== TGGT1_277270 (NTPase II) in Toxoplasma gondii ==

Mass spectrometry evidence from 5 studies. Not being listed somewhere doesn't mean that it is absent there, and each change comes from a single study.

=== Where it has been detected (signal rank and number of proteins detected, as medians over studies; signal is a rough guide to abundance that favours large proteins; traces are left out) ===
- cultured cells  no. 33 of 2600 (1 study)
- tachyzoites  no. 48 of 4400 (3 studies, 15 to 83)

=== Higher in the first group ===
- Toxoplasma gondii infection vs uninfected — cultured human cells — 930x (n=6)
- iron depletion (deferoxamine) vs control — Toxoplasma gondii GT1 tachyzoites purified from infected human foreskin fibroblast cultures — 1.6x (n=3)